## MPDZ, Uncharacterized protein, Gallus gallus

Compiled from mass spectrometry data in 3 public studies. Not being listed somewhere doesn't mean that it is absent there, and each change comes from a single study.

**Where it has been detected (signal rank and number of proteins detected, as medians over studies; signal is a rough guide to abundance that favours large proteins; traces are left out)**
midbrain — #1400 of 5800 (1 study)
brain — #1700 of 6300 (1 study)
chondrogenic micromass culture — #3900 of 5900 (1 study)